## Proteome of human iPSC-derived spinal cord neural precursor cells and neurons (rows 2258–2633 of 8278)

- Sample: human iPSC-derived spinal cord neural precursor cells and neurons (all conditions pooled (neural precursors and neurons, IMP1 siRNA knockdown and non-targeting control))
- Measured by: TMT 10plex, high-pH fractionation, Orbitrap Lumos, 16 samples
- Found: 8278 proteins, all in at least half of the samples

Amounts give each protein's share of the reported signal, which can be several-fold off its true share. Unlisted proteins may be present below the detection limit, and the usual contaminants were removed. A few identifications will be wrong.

| gene | amount (%) |
| --- | --- |
| INPP4A | 0.012 |
| NOL11 | 0.012 |
| BAX | 0.012 |
| MRPS22 | 0.012 |
| RHEB | 0.012 |
| PHF20L1 | 0.012 |
| FAM76B | 0.012 |
| KIF3B | 0.012 |
| TBC1D15 | 0.012 |
| AGPAT4 | 0.012 |
| UBE2K | 0.012 |
| PARVA | 0.012 |
| POLD1 | 0.012 |
| TBCC | 0.012 |
| TRAPPC3 | 0.012 |
| PON2 | 0.012 |
| PLEKHA6 | 0.012 |
| ZNF579 | 0.012 |
| HSPB1 | 0.012 |
| KPNA4 | 0.012 |
| IQSEC1 | 0.012 |
| PCNT | 0.012 |
| TMED7 | 0.012 |
| SPCS3 | 0.012 |
| PPIE | 0.012 |
| PIK3C3 | 0.012 |
| ELAVL4 | 0.012 |
| SH3BGRL3 | 0.012 |
| PLOD3 | 0.012 |
| LYAR | 0.012 |
| ACAA1 | 0.012 |
| HLTF | 0.012 |
| ADAM9 | 0.012 |
| SLIT2 | 0.012 |
| RB1 | 0.012 |
| RRS1 | 0.012 |
| PPP4R2 | 0.012 |
| TENM2 | 0.012 |
| COX6C | 0.012 |
| MRPL15 | 0.012 |
| TXNDC12 | 0.012 |
| DBT | 0.012 |
| BTF3L4 | 0.012 |
| TPPP | 0.012 |
| TRNT1 | 0.012 |
| GNA11 | 0.012 |
| UFD1 | 0.012 |
| EPHX1 | 0.012 |
| GOLGA5 | 0.012 |
| MICU1 | 0.012 |
| TCF25 | 0.012 |
| KDM1B | 0.012 |
| POLR3A | 0.012 |
| CD109 | 0.012 |
| CFDP1 | 0.012 |
| PALS2 | 0.012 |
| COPS6 | 0.012 |
| TCEAL4 | 0.012 |
| GPX1 | 0.012 |
| MTCH2 | 0.012 |
| PTGES2 | 0.012 |
| OCIAD1 | 0.012 |
| KDM4A | 0.012 |
| NXN | 0.012 |
| SCYL1 | 0.012 |
| KIFBP | 0.012 |
| AP3M1 | 0.012 |
| MAOA | 0.012 |
| EXOSC9 | 0.012 |
| GORASP2 | 0.012 |
| TES | 0.012 |
| TST | 0.012 |
| CUL4A | 0.012 |
| NIT2 | 0.012 |
| SSR1 | 0.012 |
| INTS3 | 0.012 |
| TRIOBP | 0.012 |
| MED17 | 0.012 |
| CHMP1A | 0.012 |
| ECHDC1 | 0.012 |
| NUDCD3 | 0.012 |
| SLC4A1AP | 0.012 |
| MRTO4 | 0.012 |
| MYO1C | 0.012 |
| ELAVL2 | 0.012 |
| IFT122 | 0.012 |
| CDK12 | 0.012 |
| MED23 | 0.012 |
| MAP2K1 | 0.012 |
| DYNLL1 | 0.012 |
| TRAPPC8 | 0.012 |
| TUBA4A | 0.012 |
| SLC1A4 | 0.012 |
| RFC4 | 0.012 |
| POFUT2 | 0.012 |
| ACBD5 | 0.012 |
| PPAT | 0.012 |
| FAM120B | 0.012 |
| PRR36 | 0.011 |
| ERLIN1 | 0.011 |
| RAB21 | 0.011 |
| ANKMY2 | 0.011 |
| PPFIA1 | 0.011 |
| TWF1 | 0.011 |
| ATP8A1 | 0.011 |
| RAPH1 | 0.011 |
| MRPS31 | 0.011 |
| DYNLL2 | 0.011 |
| INTS7 | 0.011 |
| MTCH1 | 0.011 |
| GABPA | 0.011 |
| SCCPDH | 0.011 |
| ITGA6 | 0.011 |
| GNAI3 | 0.011 |
| STRN4 | 0.011 |
| MAP2K6 | 0.011 |
| DAP3 | 0.011 |
| MRPL1 | 0.011 |
| UBQLN4 | 0.011 |
| GPKOW | 0.011 |
| PGAM5 | 0.011 |
| APPL1 | 0.011 |
| ABCF3 | 0.011 |
| GNB2 | 0.011 |
| MTR | 0.011 |
| PPIH | 0.011 |
| MAOB | 0.011 |
| MBD1 | 0.011 |
| TTYH3 | 0.011 |
| NUDT5 | 0.011 |
| VPS13A | 0.011 |
| CDK1 | 0.011 |
| RBM45 | 0.011 |
| IFT81 | 0.011 |
| IFI16 | 0.011 |
| KBTBD11 | 0.011 |
| THNSL1 | 0.011 |
| POP1 | 0.011 |
| SNX12 | 0.011 |
| EMD | 0.011 |
| ZNF280C | 0.011 |
| RBPJ | 0.011 |
| ELP3 | 0.011 |
| CTSA | 0.011 |
| SEC23B | 0.011 |
| SLC25A22 | 0.011 |
| SIPA1L2 | 0.011 |
| NUDT16L1 | 0.011 |
| CDKN1B | 0.011 |
| DAB2IP | 0.011 |
| LSM4 | 0.011 |
| BRD7 | 0.011 |
| TIMM50 | 0.011 |
| EPHA4 | 0.011 |
| RPS14 | 0.011 |
| RRP1 | 0.011 |
| CDK5 | 0.011 |
| RALA | 0.011 |
| SCAMP1 | 0.011 |
| NDUFA8 | 0.011 |
| EIF4ENIF1 | 0.011 |
| VPS8 | 0.011 |
| CSRP2 | 0.011 |
| PEX5 | 0.011 |
| GNL2 | 0.011 |
| PIK3C2B | 0.011 |
| GPT2 | 0.011 |
| LAMP1 | 0.011 |
| NIPSNAP2 | 0.011 |
| H6PD | 0.011 |
| NF2 | 0.011 |
| NELFCD | 0.011 |
| TXLNG | 0.011 |
| TMCC1 | 0.011 |
| ZC3H7A | 0.011 |
| CTDP1 | 0.011 |
| GSPT1 | 0.011 |
| SDF4 | 0.011 |
| ERLEC1 | 0.011 |
| CAPN5 | 0.011 |
| ANKRD50 | 0.011 |
| MYL6B | 0.011 |
| LRRC4B | 0.011 |
| NOL9 | 0.011 |
| PREB | 0.011 |
| PHC2 | 0.011 |
| TUBB4A | 0.011 |
| TUBB2A | 0.011 |
| CDK11B | 0.011 |
| SREK1 | 0.011 |
| ZPR1 | 0.011 |
| PAM | 0.011 |
| RMDN1 | 0.011 |
| SMARCD3 | 0.011 |
| CCDC91 | 0.011 |
| CSRP1 | 0.011 |
| ACBD3 | 0.011 |
| DIABLO | 0.011 |
| ACP1 | 0.011 |
| SEC24B | 0.011 |
| VPS36 | 0.011 |
| PCID2 | 0.011 |
| TUBGCP2 | 0.011 |
| CDC40 | 0.011 |
| ASNS | 0.011 |
| ATP1A2 | 0.011 |
| PPIP5K2 | 0.011 |
| PARN | 0.011 |
| PSMB3 | 0.011 |
| ODR4 | 0.011 |
| UNK | 0.011 |
| PPP6C | 0.011 |
| CDC27 | 0.011 |
| CGGBP1 | 0.011 |
| CHD8 | 0.011 |
| TXNDC17 | 0.011 |
| GCDH | 0.011 |
| MANBA | 0.011 |
| RPS6KA3 | 0.011 |
| CLUH | 0.011 |
| SORD | 0.011 |
| MYDGF | 0.011 |
| EIF3F | 0.011 |
| CAPNS1 | 0.011 |
| TBRG4 | 0.011 |
| SCAMP3 | 0.011 |
| RPL29 | 0.011 |
| CARS2 | 0.011 |
| EVL | 0.011 |
| LIMS1 | 0.011 |
| ERGIC1 | 0.011 |
| PSMD10 | 0.011 |
| URB1 | 0.011 |
| ARSB | 0.011 |
| KIN | 0.011 |
| ACADSB | 0.011 |
| CCDC90B | 0.011 |
| PRPSAP2 | 0.011 |
| VTA1 | 0.011 |
| LYPLA1 | 0.011 |
| NAA50 | 0.011 |
| FRMD4A | 0.011 |
| RAB5B | 0.011 |
| NDUFS4 | 0.011 |
| CAMLG | 0.011 |
| CLPTM1 | 0.011 |
| SENP3 | 0.011 |
| MOXD1 | 0.011 |
| WDR36 | 0.011 |
| ADPRS | 0.011 |
| KPNA6 | 0.011 |
| ELAC2 | 0.011 |
| FYN | 0.011 |
| SMAP | 0.011 |
| PPT1 | 0.011 |
| YY1 | 0.011 |
| HDAC6 | 0.011 |
| NOC2L | 0.011 |
| GK | 0.011 |
| ZMYND11 | 0.011 |
| HAGH | 0.011 |
| PSMB6 | 0.011 |
| TARS2 | 0.011 |
| CCNT1 | 0.011 |
| POGLUT1 | 0.011 |
| ATG7 | 0.011 |
| NOL6 | 0.011 |
| EIF2B4 | 0.011 |
| CSTF1 | 0.011 |
| NUP37 | 0.011 |
| WNK3 | 0.011 |
| RAB13 | 0.011 |
| COL6A1 | 0.011 |
| SPG7 | 0.011 |
| METTL3 | 0.011 |
| NDUFS8 | 0.011 |
| CBSL | 0.011 |
| ITGA7 | 0.011 |
| RHOT2 | 0.011 |
| CAMSAP3 | 0.011 |
| UTP14A | 0.011 |
| DOCK11 | 0.011 |
| TAF6 | 0.011 |
| SYAP1 | 0.011 |
| SPART | 0.011 |
| SEC24A | 0.011 |
| PDPR | 0.011 |
| DDX39A | 0.011 |
| LMF2 | 0.011 |
| ATP5PF | 0.011 |
| PIKFYVE | 0.011 |
| CADM4 | 0.011 |
| WDR70 | 0.011 |
| NTN1 | 0.011 |
| TMEM33 | 0.011 |
| PLS3 | 0.011 |
| EGLN1 | 0.011 |
| NRXN1 | 0.011 |
| DNTTIP2 | 0.011 |
| CD47 | 0.011 |
| BDH2 | 0.01 |
| SEPHS1 | 0.01 |
| GLIPR2 | 0.01 |
| BCKDHB | 0.01 |
| GOLM2 | 0.01 |
| STK4 | 0.01 |
| VPS51 | 0.01 |
| EFHD2 | 0.01 |
| DDR1 | 0.01 |
| ACSL1 | 0.01 |
| NCS1 | 0.01 |
| PPP1R8 | 0.01 |
| TAPT1 | 0.01 |
| XRN1 | 0.01 |
| PCDH9 | 0.01 |
| RAPGEF2 | 0.01 |
| GMIP | 0.01 |
| BICD1 | 0.01 |
| ZMAT2 | 0.01 |
| TMTC3 | 0.01 |
| PSMB1 | 0.01 |
| COG4 | 0.01 |
| CSNK1A1 | 0.01 |
| EIF2B3 | 0.01 |
| EIF4H | 0.01 |
| WRNIP1 | 0.01 |
| RNF213 | 0.01 |
| PDLIM1 | 0.01 |
| PTRHD1 | 0.01 |
| DCPS | 0.01 |
| DPF2 | 0.01 |
| EFNB3 | 0.01 |
| FN3K | 0.01 |
| SPARC | 0.01 |
| SF3B4 | 0.01 |
| MADD | 0.01 |
| IGBP1 | 0.01 |
| LARP4B | 0.01 |
| UBXN6 | 0.01 |
| METTL14 | 0.01 |
| GTF2B | 0.01 |
| ALG5 | 0.01 |
| CDC23 | 0.01 |
| KPNA3 | 0.01 |
| BRD8 | 0.01 |
| DDX20 | 0.01 |
| PRKAG1 | 0.01 |
| KIF1B | 0.01 |
| DCAKD | 0.01 |
| NDUFA5 | 0.01 |
| IRF2BP1 | 0.01 |
| SNX27 | 0.01 |
| VPS50 | 0.01 |
| NAA35 | 0.01 |
| FAM171A2 | 0.01 |
| EIF3K | 0.01 |
| SLMAP | 0.01 |
| NAGA | 0.01 |
| MSH3 | 0.01 |
| LMAN2L | 0.01 |
| PPHLN1 | 0.01 |
| PEPD | 0.01 |
| STAT5B | 0.01 |
| SLC39A7 | 0.01 |
| SH3GLB2 | 0.01 |
| SAP30BP | 0.01 |
| VPS33A | 0.01 |
| CTIF | 0.01 |
| PLCL1 | 0.01 |
| INTS13 | 0.01 |
| CDS2 | 0.01 |
| VLDLR | 0.01 |
| SORBS1 | 0.01 |
| VASP | 0.01 |
| GSPT2 | 0.01 |
| MAPK3 | 0.01 |